Title: Rattus norvegicus Itgb4, Integrin beta-4

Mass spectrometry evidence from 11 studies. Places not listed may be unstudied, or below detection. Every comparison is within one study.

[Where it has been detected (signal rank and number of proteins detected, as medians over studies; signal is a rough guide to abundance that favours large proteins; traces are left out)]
trigeminal ganglion  #370 of 4800 (1 study)
cochlea  #360 of 2000 (1 study)
submandibular gland  #750 of 4700 (1 study)
prostate  #840 of 3900 (1 study)
neurointermediate lobe of pituitary  #2100 of 7400 (2 studies, 2000 to 2100)
colon  #1000 of 1800 (1 study)
spinal cord  #2100 of 6200 (3 studies, 1600 to 3000)

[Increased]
NHE6 knockout vs wild type, in hippocampus of 8.5-month-old male rats: 1.3-fold (n=7)